Title: EGFR, Receptor protein-tyrosine kinase, Bos taurus [F1N7F3]

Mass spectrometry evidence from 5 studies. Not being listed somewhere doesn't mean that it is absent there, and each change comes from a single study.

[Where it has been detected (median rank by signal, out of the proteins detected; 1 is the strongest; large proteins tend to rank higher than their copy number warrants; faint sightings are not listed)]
* rumen epithelium	rank 690 of 3000 (1 study)
* kidney	rank 2200 of 5200 (1 study)
* testis	rank 3000 of 4400 (1 study)
* arcuate nucleus	rank 3000 of 4300 (1 study)

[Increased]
* culture medium of knee articular cartilage explants from 1-2-week-old calves | dexamethasone vs none, both with cytokines | 6.2-fold (n=3)
* culture medium of knee articular cartilage explants from 1-2-week-old calves | dexamethasone vs none, both with injury plus cytokines | 11-fold (n=3)

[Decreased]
* culture medium of knee articular cartilage explants from 1-2-week-old calves | TNFα/IL-6/sIL-6R cytokines vs untreated | 8.3-fold (n=3)
* culture medium of knee articular cartilage explants from 1-2-week-old calves | injury plus cytokines vs untreated | 11-fold (n=3)